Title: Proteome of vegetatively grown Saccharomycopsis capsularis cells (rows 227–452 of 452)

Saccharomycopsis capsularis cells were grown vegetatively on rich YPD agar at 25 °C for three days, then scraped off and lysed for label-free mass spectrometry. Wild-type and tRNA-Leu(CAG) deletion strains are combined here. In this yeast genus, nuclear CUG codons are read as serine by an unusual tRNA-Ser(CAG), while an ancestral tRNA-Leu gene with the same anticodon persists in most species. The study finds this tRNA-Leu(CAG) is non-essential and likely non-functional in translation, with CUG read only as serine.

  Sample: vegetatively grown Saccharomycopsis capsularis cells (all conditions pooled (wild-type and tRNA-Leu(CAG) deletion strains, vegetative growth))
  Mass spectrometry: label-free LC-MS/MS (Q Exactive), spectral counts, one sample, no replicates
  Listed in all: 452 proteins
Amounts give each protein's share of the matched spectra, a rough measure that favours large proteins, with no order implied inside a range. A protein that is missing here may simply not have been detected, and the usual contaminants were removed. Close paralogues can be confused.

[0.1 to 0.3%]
  DASC09_004660, Dipeptidyl peptidase 3
  DASC09_004760, Small ribosomal subunit protein uS5
  DASC09_006630, FACT complex subunit
  DASC09_010120, T-complex protein 1 subunit zeta
  DASC09_010410, Valine--tRNA ligase, mitochondrial
  DASC09_012370, S-(hydroxymethyl)glutathione dehydrogenase
  DASC09_014100, Arp2/3 complex 34 kDa subunit
  DASC09_014900, Abp1 protein
  DASC09_015400, 26S proteasome regulatory subunit RPN1
  DASC09_016780, NAD-dependent epimerase/dehydratase domain-containing protein
  DASC09_017110, Eukaryotic translation initiation factor 2 subunit gamma
  DASC09_018380, Ribosomal 40S subunit protein S22A
  DASC09_019040, Cytochrome b5 heme-binding domain-containing protein
  DASC09_022570, ATP synthase subunit d, mitochondrial
  DASC09_026340, 40S ribosomal protein S7
  DASC09_027530, Myosin 2
  DASC09_027870, sphingolipid C(9)-methyltransferase
  DASC09_033790, D-arabinitol 2-dehydrogenase [ribulose-forming]
  DASC09_034510, Chaperone ATPase
  DASC09_034990, protein-serine/threonine phosphatase
  DASC09_036600, asparagine--tRNA ligase
  DASC09_041510, Prohibitin
  DASC09_042280, Peptidase M24 domain-containing protein
  DASC09_045220, Cytochrome b-c1 complex subunit 8
  DASC09_046330, Eukaryotic translation initiation factor 5A
  DASC09_047170, Glycogen [starch] synthase
  DASC09_049880, 26S proteasome regulatory subunit RPN2
  DASC09_051270, H(+)-transporting V1 sector ATPase subunit E
  DASC09_051670, CTP synthase
  DASC09_052910, Oxysterol-binding protein related protein
  DASC09_052970, Glutamate synthase
  DASC09_053930, Translation initiation factor eIF1
  DASC09_057200, Cell division control protein 42
  DASC09_059410, Serine/threonine-protein phosphatase
  DASC09_061340, Histone chaperone
  DASC09_063360, Mannose-1-phosphate guanyltransferase

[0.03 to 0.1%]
  ADI1, Acireductone dioxygenase
  DASC09_000520, Dolichyl-diphosphooligosaccharide--protein glycosyltransferase subunit STT3
  DASC09_000680, Porin
  DASC09_000900, PCI domain-containing protein
  DASC09_001070, Mitochondrial intermediate peptidase
  DASC09_001160, Histone H2A
  DASC09_001610, Dynamin-related GTPase
  DASC09_001900, S-adenosylmethionine synthase
  DASC09_002310, Ribosomal 60S subunit protein L34A
  DASC09_003060, Cox11 protein
  DASC09_003080, Isocitrate dehydrogenase
  DASC09_003150, 3-isopropylmalate dehydratase
  DASC09_003190, Mannose-6-phosphate isomerase
  DASC09_003270, Ion-transporting P-type ATPase
  DASC09_003410, ATP phosphoribosyltransferase
  DASC09_003840, Gcn1 protein
  DASC09_004060, AAA family ATPase
  DASC09_004470, NAD-specific glutamate dehydrogenase
  DASC09_005440, glucan 1,3-beta-glucosidase
  DASC09_005770, Coatomer subunit beta'
  DASC09_005840, V-type proton ATPase subunit
  DASC09_005960, Translation initiation factor eIF2B subunit delta
  DASC09_006670, Ribosome-binding protein
  DASC09_006700, Altered inheritance of mitochondria protein 9, mitochondrial
  DASC09_006830, E3 ubiquitin-protein ligase
  DASC09_007020, 60S ribosomal protein L13
  DASC09_007030, Ribosomal 40S subunit protein S16B
  DASC09_007860, Serine hydroxymethyltransferase
  DASC09_008580, High-mobility group nucleosome-binding protein
  DASC09_008670, Svf1 protein
  DASC09_009110, Aspartate aminotransferase
  DASC09_009320, Ribosomal 60S subunit protein L31A
  DASC09_009530, Vesicular-fusion protein SEC18
  DASC09_011110, NADPH dehydrogenase
  DASC09_011190, V-type proton ATPase subunit F
  DASC09_011400, Carnitine:acyl carnitine antiporter
  DASC09_011480, Ent3 protein
  DASC09_011660, Sorting nexin 1
  DASC09_013370, ATP-binding cassette glutathione S-conjugate transporter
  DASC09_013600, Multiprotein-bridging factor 1
  DASC09_013660, Serine/threonine-protein phosphatase 2A 56 kDa regulatory subunit
  DASC09_013710, Phosphoribosylaminoimidazole carboxylase
  DASC09_014200, Protein transport protein SEC23
  DASC09_014710, Methenyltetrahydrofolate cyclohydrolase
  DASC09_015990, rRNA 2'-O-methyltransferase fibrillarin
  DASC09_017310, Inositol-3-phosphate synthase
  DASC09_017450, Mannosyltransferase complex subunit
  DASC09_017890, RuvB-like helicase
  DASC09_017980, cAMP-dependent protein kinase regulatory subunit
  DASC09_018660, Eukaryotic translation initiation factor 2A
  DASC09_018880, Alpha-aminoadipate reductase
  DASC09_019330, Ornithine aminotransferase
  DASC09_019600, Inosine-5'-monophosphate dehydrogenase
  DASC09_020670, Alcohol dehydrogenase
  DASC09_020820, Cystathionine beta-synthase
  DASC09_021320, Metacaspase-1
  DASC09_021570, Ribosomal eL28/Mak16 domain-containing protein
  DASC09_021700, Septin
  DASC09_022120, DNA-directed RNA polymerase
  DASC09_022370, Malate dehydrogenase
  DASC09_022800, Hsp90 cochaperone
  DASC09_023230, Transaldolase
  DASC09_023780, Cell division control protein 10
  DASC09_024030, Acetyl-coenzyme A synthetase
  DASC09_024530, Signal recognition particle 54 kDa protein
  DASC09_024660, Farnesyl pyrophosphate synthase
  DASC09_025020, Mitogen-activated protein kinase
  DASC09_025790, Translation initiation factor eIF2 subunit alpha
  DASC09_026330, Arf family GTPase
  DASC09_026500, glutamine--fructose-6-phosphate transaminase (isomerizing)
  DASC09_026570, Ribosomal 60S subunit protein L16A
  DASC09_027020, Cytochrome b5 heme-binding domain-containing protein
  DASC09_027300, Csr1 protein
  DASC09_027600, Uncharacterized protein
  DASC09_027820, glucan endo-1,3-beta-D-glucosidase
  DASC09_027840, Phosphotransferase
  DASC09_028390, Sds23 protein
  DASC09_028610, GTPase-activating protein
  DASC09_028880, Endonuclease LCL3
  DASC09_029420, aspartyl aminopeptidase
  DASC09_029560, Glucose-6-phosphate 1-dehydrogenase
  DASC09_029790, Translation initiation factor eIF5
  DASC09_030800, Phosphoribosylaminoimidazole-succinocarboxamide synthase
  DASC09_031080, Endonuclease
  DASC09_031470, Cyclin-dependent kinase 1
  DASC09_031480, Septin
  DASC09_031850, Rab family GTPase
  DASC09_032490, Serine/threonine-protein phosphatase
  DASC09_032560, Ribosomal 40S subunit protein S23A
  DASC09_032740, Glutamate dehydrogenase
  DASC09_033030, Translation initiation factor eIF4E
  DASC09_033060, RuvB-like helicase
  DASC09_033310, Ribulose-phosphate 3-epimerase
  DASC09_033330, Acyl-CoA dehydrogenase
  DASC09_033370, Actin-related protein 2
  DASC09_034320, Uncharacterized protein
  DASC09_034610, Multifunctional fusion protein
  DASC09_035260, Amine oxidase
  DASC09_036090, ATP-dependent RNA helicase DBP5
  DASC09_036400, ribose-phosphate diphosphokinase
  DASC09_036590, rRNA biogenesis protein RRP5
  DASC09_037280, 5-aminolevulinate synthase
  DASC09_037530, Pumilio homology domain family member 3
  DASC09_037710, Aspartokinase
  DASC09_037740, Coatomer subunit beta
  DASC09_037940, ADP-ribosylation factor GTPase-activating protein
  DASC09_038590, ATP-dependent RNA helicase
  DASC09_038700, Guanine nucleotide exchange factor
  DASC09_038860, Protein-arginine N-methyltransferase
  DASC09_038910, Vacuolar protein sorting-associated protein 29
  DASC09_038970, Hypoxanthine phosphoribosyltransferase
  DASC09_039310, Tubulin alpha chain
  DASC09_039510, Dolichyl-diphosphooligosaccharide--protein glycosyltransferase subunit WBP1
  DASC09_039650, Ribosomal 60S subunit protein L5
  DASC09_039750, Tyrosine--tRNA ligase
  DASC09_039940, sterol 14alpha-demethylase
  DASC09_040240, Protein transport protein SEC31
  DASC09_040440, Dolichol-phosphate mannosyltransferase subunit 1
  DASC09_040680, Trehalase
  DASC09_041820, Uncharacterized protein
  DASC09_041900, Serine/threonine-protein phosphatase
  DASC09_042220, ubiquitinyl hydrolase 1
  DASC09_042400, Rho family GTPase
  DASC09_042560, Proteasome core particle subunit alpha 1
  DASC09_042940, Translation initiation factor eIF2B subunit epsilon
  DASC09_042950, Heat shock protein
  DASC09_043090, Adenyl-nucleotide exchange factor
  DASC09_043480, Transcription elongation factor SPT5
  DASC09_044240, Proteasome regulatory particle lid subunit
  DASC09_044400, Large ribosomal subunit protein uL3
  DASC09_044630, Dolichyl-phosphate-mannose--protein mannosyltransferase
  DASC09_045360, RP21
  DASC09_045680, Protein transporter
  DASC09_045760, Amidophosphoribosyltransferase
  DASC09_046220, Alpha-1,2-mannosyltransferase
  DASC09_046740, Chromatin-silencing transcriptional regulator
  DASC09_046970, Anp1 protein
  DASC09_047060, T-complex protein 1 subunit epsilon
  DASC09_047680, Nsr1 protein
  DASC09_048120, dihydroxy-acid dehydratase
  DASC09_048130, Hexose transporter
  DASC09_048570, Isocitrate dehydrogenase
  DASC09_048600, Cofilin
  DASC09_048640, Aminotransferase
  DASC09_048980, Gvp36 protein
  DASC09_049140, Band 7 domain-containing protein
  DASC09_049360, Glucosidase II subunit alpha
  DASC09_049370, 13 kDa ribonucleoprotein-associated protein
  DASC09_049410, RSC subunit protein
  DASC09_049890, Histidine--tRNA ligase, mitochondrial
  DASC09_050310, Cub1 protein
  DASC09_050690, GTPase-activating protein
  DASC09_051240, fructose-2,6-bisphosphate 2-phosphatase
  DASC09_051690, Phosphatidylinositol/phosphatidylcholine transfer protein
  DASC09_052230, DNA-directed RNA polymerase subunit
  DASC09_053080, Nascent polypeptide-associated complex subunit alpha
  DASC09_053780, 40S ribosomal protein S26
  DASC09_053810, ACT domain-containing protein
  DASC09_054300, non-specific serine/threonine protein kinase
  DASC09_054870, Mrn1 protein
  DASC09_055650, Gim5 protein
  DASC09_055680, homoisocitrate dehydrogenase
  DASC09_055850, Mss51 protein
  DASC09_056540, Ribosomal 60S subunit protein L42B
  DASC09_056910, Vacuolar transporter chaperone
  DASC09_056940, Septin
  DASC09_057330, Guanylate kinase
  DASC09_057420, Ribosome assembly protein 1
  DASC09_058050, L-lactate dehydrogenase (cytochrome)
  DASC09_058130, Autophagy-related protein
  DASC09_059120, Coatomer subunit gamma
  DASC09_060160, Respiratory supercomplex factor 1, mitochondrial
  DASC09_060180, MICOS complex subunit MIC10
  DASC09_060400, Phospholipid-transporting ATPase
  DASC09_060510, Ggc1 protein
  DASC09_060540, Acyl-CoA desaturase
  DASC09_061650, GTP-binding protein RHO3
  DASC09_061940, Uncharacterized protein
  DASC09_062040, Uncharacterized protein
  DASC09_062300, Proteinase B
  DASC09_062590, ATP-dependent RNA helicase DBP2
  DASC09_063410, glutamate--tRNA ligase
  DASC09_063490, Mannosyl-oligosaccharide glucosidase
  DASC09_063660, Chitin biosynthesis protein CHS5
  DASC09_064200, Monothiol glutaredoxin
  I6ZVJ0, DNA-directed RNA polymerase subunit beta
  I7AW10, DNA-directed RNA polymerase subunit
  LIA1, Deoxyhypusine hydroxylase
  LSM4, LSM complex subunit LSM4
  MAP2, Methionine aminopeptidase 2